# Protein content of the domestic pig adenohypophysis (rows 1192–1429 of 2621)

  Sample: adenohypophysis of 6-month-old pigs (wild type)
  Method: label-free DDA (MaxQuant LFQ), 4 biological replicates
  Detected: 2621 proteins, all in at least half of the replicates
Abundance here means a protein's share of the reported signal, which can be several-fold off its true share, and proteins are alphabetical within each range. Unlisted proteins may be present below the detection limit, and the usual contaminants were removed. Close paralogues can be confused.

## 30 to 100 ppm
id	name
ACP1	Low molecular weight phosphotyrosine protein phosphatase
CD47	Leukocyte surface antigen CD47
CHORDC1	Cysteine and histidine-rich domain-containing protein 1
CSNK2B	Casein kinase II subunit beta
CTH	Cystathionine gamma-lyase
CYCS	Cytochrome c
DLST	Dihydrolipoyllysine-residue succinyltransferase component of 2-oxoglutarate dehydrogenase complex, mitochondrial
DPYD	Dihydropyrimidine dehydrogenase [NADP(+)]
FBP1	Fructose-1,6-bisphosphatase 1
FLOT1	Flotillin-1
GNAQ	Guanine nucleotide-binding protein G(q) subunit alpha
HEBP1	Heme-binding protein 1
NPC2	NPC intracellular cholesterol transporter 2
NP_001011507	lysosome-associated membrane glycoprotein 1 precursor
NP_001020387	histone H1.2
NP_001026959	retinol-binding protein 1
NP_001038040	isocitrate dehydrogenase
NP_001038086	cyclin-dependent-like kinase 5
NP_001072139	ubiquitin-conjugating enzyme E2 K
NP_001090944	NADH dehydrogenase
NP_001098770	COP9 signalosome complex subunit 5
NP_001108144	probable phospholipid-transporting ATPase IIA
NP_001116608	U6 snRNA-associated Sm-like protein LSm2
NP_001116666	plasma protease C1 inhibitor precursor
NP_001121950	guanine nucleotide-binding protein-like 1
NP_001127829	actin-related protein 2/3 complex subunit 5
NP_001135460	synapsin-1
NP_001139772	fascin
NP_001157478	protein AMBP precursor
NP_001161110	3-ketoacyl-CoA thiolase, mitochondrial
NP_001161112	asparagine synthetase
NP_001172096	signal sequence receptor, alpha
NP_001177124	calcium/calmodulin-dependent protein kinase type 1
NP_001177142	small nuclear ribonucleoprotein F
NP_001182307	valine--tRNA ligase
NP_001192332	tubulin-folding cofactor B
NP_001193276	periostin isoform 1 precursor
NP_001230308	glutathione S-transferase A4
NP_001230320	ubiquitin-conjugating enzyme E2 variant 2
NP_001230627	1,2-dihydroxy-3-keto-5-methylthiopentene dioxygenase
NP_001230725	NADH dehydrogenase
NP_001231034	tubulin-specific chaperone D
NP_001231078	COP9 signalosome complex subunit 3
NP_001231105	MICOS complex subunit MIC19
NP_001231145	sorting nexin-6
NP_001231236	dynactin subunit 4
NP_001231278	eukaryotic translation initiation factor 1A, Y-linked
NP_001231300	peptidyl-prolyl cis-trans isomerase NIMA-interacting 1
NP_001231318	saccharopine dehydrogenase-like oxidoreductase
NP_001231333	serine/threonine-protein phosphatase 6 catalytic subunit
NP_001231461	dehydrogenase/reductase SDR family member 11
NP_001231587	mannose-1-phosphate guanyltransferase alpha
NP_001231758	40S ribosomal protein S13
NP_001231843	synaptobrevin homolog YKT6
NP_001231852	armadillo repeat-containing protein 10
NP_001231880	leucine-rich repeat-containing protein 59
NP_001233167	coatomer subunit gamma-2
NP_001239161	peptidyl-prolyl cis-trans isomerase FKBP9 precursor
NP_001335890	corticosteroid 11-beta-dehydrogenase isozyme 1 isoform 2
NP_999319	thioredoxin reductase 1, cytoplasmic
NP_999539	myosin light chain 1/3, skeletal muscle isoform
OSTF1	Osteoclast-stimulating factor 1
PCCB	Propionyl-CoA carboxylase beta chain, mitochondrial
POU1F1	Pituitary-specific positive transcription factor 1
PRNP	Major prion protein
PSMB7	Proteasome subunit beta type-7
RPL32	Large ribosomal subunit protein eL32
RPS15	Small ribosomal subunit protein uS19
S100A6	Protein S100-A6
SDHC	Succinate dehydrogenase cytochrome b560 subunit, mitochondrial
TFAM	Transcription factor A, mitochondrial
UBE2D2	Ubiquitin-conjugating enzyme E2 D2
UCHL5	Ubiquitin carboxyl-terminal hydrolase isozyme L5
XP_001925589	N-acetylgalactosamine kinase isoform X1
XP_001925971	plastin-3
XP_001927358	prefoldin subunit 2
XP_001928105	sorting nexin-12
XP_001928879	serpin A3-6
XP_001928927	cysteine-rich with EGF-like domain protein 1
XP_001929182	nuclear receptor coactivator 5 isoform X1
XP_001929380	coronin-1C
XP_003121938	40S ribosomal protein S6 isoform X1
XP_003122435	Parkinson disease 7 domain-containing protein 1 isoform X5
XP_003122635	splicing factor 1
XP_003123401	cAMP-dependent protein kinase catalytic subunit alpha isoform X1
XP_003123871	alpha-mannosidase 2
XP_003124496	coiled-coil-helix-coiled-coil-helix domain-containing protein 2
XP_003124792	V-type proton ATPase 16 kDa proteolipid subunit
XP_003124794	elongin-B
XP_003125182	prolyl-tRNA synthetase associated domain-containing protein 1
XP_003126310	extended synaptotagmin-1
XP_003126904	lysine--tRNA ligase isoform X2
XP_003127042	dnaJ homolog subfamily A member 2
XP_003127167	eukaryotic translation initiation factor 3 subunit K isoform X2
XP_003127843	splicing factor 3A subunit 3
XP_003128025	ras-related protein Rab-3B
XP_003128033	UPF0587 protein C1orf123 homolog
XP_003129218	ATP-binding cassette sub-family E member 1 isoform X2
XP_003129362	eukaryotic translation initiation factor 4E isoform X2
XP_003129639	ragulator complex protein LAMTOR1
XP_003129998	histone H2AX
XP_003132136	dolichyl-diphosphooligosaccharide--protein glycosyltransferase subunit STT3B
XP_003132469	ubiquitin-like modifier-activating enzyme 5
XP_003132922	26S proteasome non-ATPase regulatory subunit 9
XP_003133368	signal peptidase complex subunit 3
XP_003133833	NADH dehydrogenase
XP_003134801	LSM8 homolog, U6 small nuclear RNA associated
XP_003354791	vesicle-associated membrane protein 8
XP_003355972	rRNA 2-O-methyltransferase fibrillarin
XP_003356251	acyl-protein thioesterase 2
XP_003356314	U5 small nuclear ribonucleoprotein 40 kDa protein
XP_003356343	tyrosine--tRNA ligase, cytoplasmic isoform X1
XP_003357689	poly
XP_003358453	phosphatidylinositide phosphatase SAC1 isoform X1
XP_003360013	RNA-binding protein 39 isoform X4
XP_003361781	coactosin-like protein
XP_003481811	acyl-CoA synthetase short-chain family member 3, mitochondrial isoform X1
XP_003481998	spermidine synthase isoform X2
XP_005655861	programmed cell death protein 5
XP_005656508	legumain
XP_005657041	BUB3-interacting and GLEBS motif-containing protein ZNF207 isoform X7
XP_005657854	RNA-binding protein 3 isoform X2
XP_005659544	asparagine--tRNA ligase, cytoplasmic isoform X1
XP_005660265	
XP_005661078	caprin-1
XP_005661445	DAZ-associated protein 1 isoform X2
XP_005662253	serine/arginine repetitive matrix protein 2 isoform X2
XP_005662334	fibulin-7
XP_005663224	NADH dehydrogenase
XP_005663367	farnesyl pyrophosphate synthase isoform X4
XP_005663582	RNA-binding protein 8A isoform X2
XP_005663793	fibulin-1 isoform X2
XP_005664641	26S proteasome non-ATPase regulatory subunit 8
XP_005665215	tubulointerstitial nephritis antigen-like isoform X1
XP_005665516	cytochrome b-c1 complex subunit 6, mitochondrial isoform X1
XP_005666843	septin-11 isoform X8
XP_005667226	mth938 domain-containing protein
XP_005668474	plastin-2
XP_005668506	protein SGT1 homolog
XP_005668813	band 3 anion transport protein isoform X1
XP_005669508	tetranectin
XP_005670843	protein NipSnap homolog 1
XP_005671423	transmembrane 9 superfamily member 3
XP_005671503	xaa-Pro aminopeptidase 1 isoform X3
XP_005672588	methylcrotonoyl-CoA carboxylase beta chain, mitochondrial
XP_005672882	transmembrane 9 superfamily member 4 isoform X1
XP_005672962	band 4.1-like protein 1 isoform X9
XP_013834268	extracellular matrix protein FRAS1 isoform X1
XP_013835446	chromobox protein homolog 1 isoform X2
XP_013839924	X-ray repair cross-complementing protein 5 isoform X3
XP_013843645	neuronal pentraxin receptor
XP_013845657	small glutamine-rich tetratricopeptide repeat-containing protein alpha isoform X1
XP_013848274	collagen alpha-1(XII) chain isoform X2
XP_013848515	protein CASC4 isoform X2
XP_013850523	alpha-aminoadipic semialdehyde dehydrogenase
XP_013851337	E3 SUMO-protein ligase RanBP2 isoform X5
XP_013851951	NADH dehydrogenase
XP_020918007	protein phosphatase 1A isoform X1
XP_020918086	nuclear pore complex protein Nup98-Nup96
XP_020919646	dnaJ homolog subfamily A member 1 isoform X1
XP_020920520	selenide, water dikinase 1
XP_020920649	ADP-sugar pyrophosphatase isoform X1
XP_020920813	lambda-crystallin homolog isoform X2
XP_020921035	FERM, RhoGEF and pleckstrin domain-containing protein 1 isoform X1
XP_020921513	transmembrane 9 superfamily member 2
XP_020922565	MAGUK p55 subfamily member 2 isoform X2
XP_020922651	2,3-cyclic-nucleotide 3-phosphodiesterase isoform X2
XP_020922671	protein NipSnap homolog 3A
XP_020922750	CDK5 regulatory subunit-associated protein 3
XP_020923182	bleomycin hydrolase
XP_020923424	delta-aminolevulinic acid dehydratase
XP_020924942	inositol 1,4,5-trisphosphate receptor type 1 isoform X7
XP_020925047	nuclear pore membrane glycoprotein 210
XP_020925123	protein CDV3 homolog
XP_020925394	importin subunit alpha-3 isoform X1
XP_020925396	protein phosphatase 1L isoform X1
XP_020925750	D-beta-hydroxybutyrate dehydrogenase, mitochondrial
XP_020926304	WD repeat-containing protein 6
XP_020926708	splicing factor U2AF 35 kDa subunit isoform X2
XP_020926901	fragile X mental retardation syndrome-related protein 1 isoform X6
XP_020926982	U8 snoRNA-decapping enzyme
XP_020929150	up-regulated during skeletal muscle growth protein 5
XP_020930148	myc box-dependent-interacting protein 1 isoform X34
XP_020930520	kinesin-like protein KIF1A
XP_020931433	grancalcin isoform X2
XP_020933017	protein NDRG3 isoform X6
XP_020933248	ADP-ribosylation factor GTPase-activating protein 1 isoform X4
XP_020934259	single-stranded DNA-binding protein, mitochondrial isoform X3
XP_020934513	putative RNA-binding protein Luc7-like 2 isoform X8
XP_020934877	ras-related protein Ral-A isoform X1
XP_020935003	lanC-like protein 2 isoform X3
XP_020935811	probable ubiquitin carboxyl-terminal hydrolase FAF-X isoform X4
XP_020936461	methyl-CpG-binding protein 2
XP_020937324	eukaryotic translation initiation factor 5
XP_020938654	oxysterol-binding protein 1
XP_020938755	tenascin isoform X1
XP_020938775	CUGBP Elav-like family member 1 isoform X10
XP_020939350	very-long-chain enoyl-CoA reductase isoform X2
XP_020940028	drebrin isoform X3
XP_020940134	tubulin-specific chaperone A
XP_020942022	protein NipSnap homolog 2
XP_020942313	phosphomannomutase 2 isoform X1
XP_020942457	NADH dehydrogenase
XP_020943317	EH domain-containing protein 3
XP_020945135	protein CREG1 isoform X3
XP_020945450	ubiquitin-associated protein 2-like isoform X30
XP_020945693	ras-related protein Rap-1A isoform X1
XP_020946202	pyrroline-5-carboxylate reductase 3
XP_020946444	sorting nexin-3 isoform X1
XP_020946601	X-ray repair cross-complementing protein 6 isoform X2
XP_020946863	ADP-ribosylation factor-like protein 1 isoform X1
XP_020946919	early endosome antigen 1
XP_020947083	protein kinase C and casein kinase substrate in neurons protein 2 isoform X2
XP_020947137	SUN domain-containing protein 2 isoform X1
XP_020947456	ras-related protein Rab-5B
XP_020947606	N-acetylglucosamine-6-sulfatase
XP_020948011	cell cycle control protein 50A isoform X2
XP_020948512	SWI/SNF complex subunit SMARCC2 isoform X11
XP_020948755	tubulin--tyrosine ligase-like protein 12
XP_020948874	2-oxoisovalerate dehydrogenase subunit alpha, mitochondrial isoform X2
XP_020949569	sorting nexin-1
XP_020949898	T-cell immunomodulatory protein
XP_020949993	talin-2 isoform X5
XP_020950699	isochorismatase domain-containing protein 2 isoform X1
XP_020950920	unconventional myosin-Va isoform X7
XP_020951728	laminin subunit alpha-1
XP_020951924	microtubule-associated protein RP/EB family member 2 isoform X3
XP_020952315	transcription factor BTF3 homolog 4 isoform X1
XP_020952581	nuclease-sensitive element-binding protein 1
XP_020953078	NEDD8-conjugating enzyme Ubc12
XP_020953198	SUMO-activating enzyme subunit 2
XP_020954313	peptidyl-prolyl cis-trans isomerase-like 1
XP_020955157	prostaglandin reductase 2 isoform X2
XP_020955776	ribosyldihydronicotinamide dehydrogenase
XP_020956384	centromere-associated protein E isoform X11
XP_020957352	bifunctional 3-phosphoadenosine 5-phosphosulfate synthase 1 isoform X1
XP_020957385	ragulator complex protein LAMTOR3 isoform X1
XP_020957836	folate receptor 2 isoform X1